**Proteins in bronchoalveolar lavage fluid of unexposed female rats, 3 days after a sham inhalation period (rows 1–219 of 1095)**

Bronchoalveolar lavage washes the airways and alveoli with saline and recovers the fluid lining them, together with proteins from plasma and from airway and alveolar cells. These adult female Sprague Dawley rats were controls in a four-week inhalation study of multi-walled carbon nanotubes and were lavaged 3 days after the exposure period ended.

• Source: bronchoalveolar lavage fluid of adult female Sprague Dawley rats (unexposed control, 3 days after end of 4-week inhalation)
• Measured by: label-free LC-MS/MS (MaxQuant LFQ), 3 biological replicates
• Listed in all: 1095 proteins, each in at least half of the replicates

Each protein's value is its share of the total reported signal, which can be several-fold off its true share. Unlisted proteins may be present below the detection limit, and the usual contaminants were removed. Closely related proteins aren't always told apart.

gene,accession,description,amount (%)
Alb,P02770,Albumin,25
Lyz1/Lyz2,P00697,Lysozyme C-1,4.9
Bpifa1,Q8K4I4,BPI fold-containing family A member 1,4.8
Clca1,D3ZYR8,,2.2
Actb,P60711,"Actin, cytoplasmic 1",2
Aldh1a1,P51647,Aldehyde dehydrogenase 1A1,1.9
Prdx6,O35244,Peroxiredoxin-6,1.7
Hpx,P20059,Hemopexin,1.3
Igg-2a,P20760,Ig gamma-2A chain C region,1.3
Pigr,P15083,Polymeric immunoglobulin receptor,1.3
Hsp90ab1,P34058,Heat shock protein HSP 90-beta,1.2
Scgb1a1,P17559,Uteroglobin,1.1
Sec14l3,Q9Z1J8,SEC14-like protein 3,1.1
Cfb,Q7TP05,,1
Selenbp1,Q8VIF7,Methanethiol oxidase,0.94
Gsn,Q68FP1,Gelsolin,0.9
C3,M0RBF1,Complement C3,0.88
Sftpd,P35248,Pulmonary surfactant-associated protein D,0.88
Sftpb,P22355,Pulmonary surfactant-associated protein B,0.83
Hspa8,P63018,Heat shock cognate 71 kDa protein,0.78
Mthfd1,P27653,"C-1-tetrahydrofolate synthase, cytoplasmic",0.69
Serpina3l,P05544,Serine protease inhibitor A3L,0.66
Prdx1,Q63716,Peroxiredoxin-1,0.64
A1i3,P14046,Alpha-1-inhibitor 3,0.64
Mcpt2,P00770,Mast cell protease 2,0.62
Eef1a1/Eef1a2,P62630,Elongation factor 1-alpha 1,0.55
Cp,P13635,Ceruloplasmin,0.55
Gstm2,P08010,Glutathione S-transferase Mu 2,0.53
Chia,Q6RY07,Acidic mammalian chitinase,0.51
Kng1l1,P08932,T-kininogen 2,0.51
Tuba1b,Q6P9V9,Tubulin alpha-1B chain,0.5
Igh-1a,P20761,Ig gamma-2B chain C region,0.46
Hsp90aa1,P82995,Heat shock protein HSP 90-alpha,0.45
Fetub,Q9QX79,Fetuin-B,0.44
Ppia,P10111,Peptidyl-prolyl cis-trans isomerase A,0.41
Krt8,Q10758,"Keratin, type II cytoskeletal 8",0.4
S100a6,P05964,Protein S100-A6,0.4
Csap1,M0R7K9,Common salivary protein 1,0.38
Tpm2,P58775,Tropomyosin beta chain,0.37
C4,P08649,Complement C4,0.36
Ywhaz,P63102,14-3-3 protein zeta/delta,0.35
Anxa5,P14668,Annexin A5,0.35
Anxa1,P07150,Annexin A1,0.34
Serpina3k,P05545,Serine protease inhibitor A3K,0.32
Ywhae,P62260,14-3-3 protein epsilon,0.31
P01835,P01835,"Ig kappa chain C region, B allele",0.3
Calm1,D4ABV5,Calmodulin,0.3
Plg,Q01177,Plasminogen,0.29
Lcp1,Q5XI38,Lymphocyte cytosolic protein 1,0.29
A1m,Q63041,Alpha-1-macroglobulin,0.28
Sftpa1,P08427,Pulmonary surfactant-associated protein A,0.28
Mcpt1,O70500,,0.27
Anxa2,Q07936,Annexin A2,0.26
Tppp3,Q5PPN5,Tubulin polymerization-promoting protein family member 3,0.26
Tubb4b,Q6P9T8,Tubulin beta-4B chain,0.25
Tf,P12346,Serotransferrin,0.24
Tkt,P50137,Transketolase,0.24
Ldha,P04642,L-lactate dehydrogenase A chain,0.23
Tg,P06882,Thyroglobulin,0.23
Gc,P04276,Vitamin D-binding protein,0.22
C2,Q6MG73,Complement C2,0.21
Ahsg,P24090,Alpha-2-HS-glycoprotein,0.2
Txn,P11232,Thioredoxin,0.2
Gstp1,P04906,Glutathione S-transferase P,0.19
Ckb,P07335,Creatine kinase B-type,0.19
Inhca,E9PST1,Inhibitor of carbonic anhydrase,0.18
Gstm1,P04905,Glutathione S-transferase Mu 1,0.18
Mdh1,O88989,"Malate dehydrogenase, cytoplasmic",0.17
Pla2g4c,F1LMQ4,Phospholipase A2 group IVC,0.17
Clu,P05371,Clusterin,0.16
Anxa4,P55260,Annexin A4,0.16
Scgb3a1,E9PU36,"Secretoglobin, family 3A, member 1",0.16
Eno1,P04764,Alpha-enolase,0.16
Sod1,P07632,Superoxide dismutase [Cu-Zn],0.15
A1bg,Q9EPH1,Alpha-1B-glycoprotein,0.15
Gda,Q9WTT6,Guanine deaminase,0.14
Msn,O35763,Moesin,0.14
Pebp1,P31044,Phosphatidylethanolamine-binding protein 1,0.14
Itih4,Q5EBC0,Inter-alpha-trypsin inhibitor heavy chain 4,0.14
Tagln2,Q5XFX0,Transgelin-2,0.14
Krt19,Q63279,"Keratin, type I cytoskeletal 19",0.14
Kng2,M0R6T9,,0.14
Pdia3,P11598,Protein disulfide-isomerase A3,0.13
Cst3,P14841,Cystatin-C,0.13
Iqgap1,G3V7Q7,,0.13
Hnrnpa2b1,A7VJC2,Heterogeneous nuclear ribonucleoproteins A2/B1,0.13
Pgk1,P16617,Phosphoglycerate kinase 1,0.12
Idh1,P41562,Isocitrate dehydrogenase [NADP] cytoplasmic,0.12
P11517,P11517,Hemoglobin subunit beta-2,0.12
Ftl1/Ripor2,P02793,Ferritin light chain 1,0.12
Aldoa,P05065,Fructose-bisphosphate aldolase A,0.12
Mcpt10,Q06606,Granzyme-like protein 2,0.12
ENSRNOG00000066431,M0RDZ5,Ig-like domain-containing protein,0.12
Gapdh,P04797,Glyceraldehyde-3-phosphate dehydrogenase,0.12
Vcp,P46462,Transitional endoplasmic reticulum ATPase,0.12
Ahnak,M0R9D5,,0.11
Ces1c,P10959,Carboxylesterase 1C,0.11
Lta4h,P30349,Leukotriene A-4 hydrolase,0.11
Pygb,P53534,"Glycogen phosphorylase, brain form",0.1
Pkm,P11980,Pyruvate kinase PKM,0.1
Serpinc1,Q5M7T5,Antithrombin-III,0.1
Cfh,F1M983,,0.1
Jchain,G3V6G1,Joining chain of multimeric IgA and IgM,0.1
Fth1,P19132,Ferritin heavy chain,0.099
Ttr,P02767,Transthyretin,0.099
Prdx2,P35704,Peroxiredoxin-2,0.096
Ces1d,P16303,Carboxylesterase 1D,0.096
Krt18,Q5BJY9,"Keratin, type I cytoskeletal 18",0.096
Fga,P06399,Fibrinogen alpha chain,0.096
Hp,P06866,Haptoglobin,0.096
Myl6,Q64119,Myosin light polypeptide 6,0.096
Hmgb1,P63159,High mobility group protein B1,0.095
Hrg,Q99PS8,Histidine-rich glycoprotein,0.095
Akr1c15,D3ZF77,Aldo-keto reductase family 1 member C15,0.095
Ctsh,P00786,Pro-cathepsin H,0.095
H1-4,P15865,Histone H1.4,0.093
Serpina1,P17475,Alpha-1-antiproteinase,0.089
Ahcy,P10760,Adenosylhomocysteinase,0.089
Fasn,P12785,Fatty acid synthase,0.089
Pfn1,P62963,Profilin-1,0.089
Aldh2,P11884,"Aldehyde dehydrogenase, mitochondrial",0.087
Eef2,P05197,Elongation factor 2,0.087
Vim,P31000,Vimentin,0.086
Tpi1,P48500,Triosephosphate isomerase,0.084
Uba52/Rps27a/Ubb/…,P62986,Ubiquitin-ribosomal protein eL40 fusion protein,0.083
Pnp,P85973,Purine nucleoside phosphorylase,0.082
Taldo1,Q9EQS0,Transaldolase,0.08
Sfnl1,Q5EBB0,Similar to 14-3-3 protein sigma,0.079
Gsta3,P04904,Glutathione S-transferase alpha-3,0.079
Cd9,P40241,CD9 antigen,0.079
H4c2,P62804,Histone H4,0.077
Ptgr1,P97584,Prostaglandin reductase 1,0.076
Mug1,Q03626,Murinoglobulin-1,0.074
Apoa4,P02651,Apolipoprotein A-IV,0.072
Scin,E9PU64,Scinderin,0.071
Actn4,Q9QXQ0,Alpha-actinin-4,0.071
Prdx5,Q9R063,"Peroxiredoxin-5, mitochondrial",0.07
Chi3l1,Q9WTV1,Chitinase-3-like protein 1,0.069
Myh9,Q62812,Myosin-9,0.067
Ctsc,P80067,Dipeptidyl peptidase 1,0.067
Stip1,O35814,Stress-induced-phosphoprotein 1,0.066
Pgam1,P25113,Phosphoglycerate mutase 1,0.066
Fgg,P02680,Fibrinogen gamma chain,0.066
Serpinf2,Q68FT8,"RCG33981, isoform CRA_a",0.066
Serpina6,P31211,Corticosteroid-binding globulin,0.066
Hsp90b1,Q66HD0,Endoplasmin,0.065
Hspa5,P06761,Endoplasmic reticulum chaperone BiP,0.065
Ctsb,P00787,Cathepsin B,0.064
Pgd,P85968,"6-phosphogluconate dehydrogenase, decarboxylating",0.064
Anpep,G3V7W7,Aminopeptidase,0.063
P20767,P20767,Ig lambda-2 chain C region,0.063
Hspb1,P42930,Heat shock protein beta-1,0.063
Ca2,P27139,Carbonic anhydrase 2,0.059
Gdi2,P50399,Rab GDP dissociation inhibitor beta,0.059
Apoa1,P04639,Apolipoprotein A-I,0.058
Cfl1,P45592,Cofilin-1,0.058
Akr1a1,P51635,Aldo-keto reductase family 1 member A1,0.057
Ca1,B0BNN3,Carbonic anhydrase 1,0.055
P20759,P20759,Ig gamma-1 chain C region,0.055
B2m,P07151,Beta-2-microglobulin,0.053
Nudc,Q63525,Nuclear migration protein nudC,0.053
Hnrnpa3,Q6URK4,Heterogeneous nuclear ribonucleoprotein A3,0.053
Dstn,Q7M0E3,Destrin,0.053
Nme2,P19804,Nucleoside diphosphate kinase B,0.052
Map1,P01048,T-kininogen 1,0.052
Idh2,P56574,"Isocitrate dehydrogenase [NADP], mitochondrial",0.052
Apoe,P02650,Apolipoprotein E,0.05
Gdi1,P50398,Rab GDP dissociation inhibitor alpha,0.048
Hnrnpk,P61980,Heterogeneous nuclear ribonucleoprotein K,0.048
Rplp2,P02401,Large ribosomal subunit protein P2,0.048
Icam1,Q00238,Intercellular adhesion molecule 1,0.048
Msln,Q9ERA7,Mesothelin,0.048
Calr,P18418,Calreticulin,0.047
Vcl,P85972,Vinculin,0.047
Arhgdia,Q5XI73,Rho GDP-dissociation inhibitor 1,0.046
Aldh3a1,P11883,"Aldehyde dehydrogenase, dimeric NADP-preferring",0.046
Tmsb4x,P62329,Thymosin beta-4,0.045
Agr2,D3ZIA7,"Anterior gradient 2, protein disulphide isomerase family member",0.045
S100a13,D3ZTB5,,0.044
Psap,P10960,Prosaposin,0.043
Gpi,Q6P6V0,Glucose-6-phosphate isomerase,0.043
Ezr,P31977,Ezrin,0.043
Hint1,P62959,Adenosine 5'-monophosphoramidase HINT1,0.042
P4hb,P04785,Protein disulfide-isomerase,0.042
Pdcd6ip,Q9QZA2,Programmed cell death 6-interacting protein,0.042
Akr1b1,P07943,Aldo-keto reductase family 1 member B1,0.041
Anp32a,P49911,Acidic leucine-rich nuclear phosphoprotein 32 family member A,0.041
Park7,O88767,Parkinson disease protein 7 homolog,0.04
Mif,P30904,Macrophage migration inhibitory factor,0.04
Tpm3,Q63610,Tropomyosin alpha-3 chain,0.04
Mdh2,P04636,"Malate dehydrogenase, mitochondrial",0.04
Qsox1,Q6IUU3,Sulfhydryl oxidase 1,0.039
Itih3,Q63416,Inter-alpha-trypsin inhibitor heavy chain H3,0.039
Bpifb1,A0JPN3,BPI fold-containing family B member 1,0.038
Anxa8,Q4FZU6,Annexin A8,0.038
Fgb,P14480,Fibrinogen beta chain,0.037
Blvrb,B5DF65,,0.037
Ighm,F1LPW0,Immunoglobulin heavy constant epsilon,0.037
Tst,P24329,Thiosulfate sulfurtransferase,0.037
Cyp2a3,P20812,Cytochrome P450 2A3,0.037
Nherf1,Q9JJ19,Na(+)/H(+) exchange regulatory cofactor NHE-RF1,0.036
Napsa,Q9QX71,,0.036
Uba1,Q5U300,Ubiquitin-like modifier-activating enzyme 1,0.036
Got1,P13221,"Aspartate aminotransferase, cytoplasmic",0.036
Prg4,F1LRA5,Proteoglycan 4,0.035
Atp5f1b,P10719,"ATP synthase F(1) complex catalytic subunit beta, mitochondrial",0.035
Cltc,P11442,Clathrin heavy chain 1,0.035
Hsph1,Q66HA8,Heat shock protein 105 kDa,0.035
Serping1,Q6P734,Plasma protease C1 inhibitor,0.035
F2,P18292,Prothrombin,0.033
Npc2,Q8CHN5,NPC intracellular cholesterol transporter 2,0.033
Rnpep,O09175,Aminopeptidase B,0.033
H2ac18,P0CC09,Histone H2A type 2-A,0.033
Cndp2,Q6Q0N1,Cytosolic non-specific dipeptidase,0.032
Sod2,P07895,"Superoxide dismutase [Mn], mitochondrial",0.032
Naga,Q66H12,Alpha-N-acetylgalactosaminidase,0.032
Capg,Q6AYC4,Macrophage-capping protein,0.032
C9,Q62930,Complement component C9,0.032
Psme1,Q63797,Proteasome activator complex subunit 1,0.031

The top of the list mixes plasma proteins such as albumin, hemopexin, complement C3 and immunoglobulins with airway and alveolar secretory products: BPI fold-containing protein A1, uteroglobin (club cell secretory protein), CLCA1, polymeric immunoglobulin receptor and surfactant proteins B and D. Values are each protein's share of the total measured signal, not absolute amounts.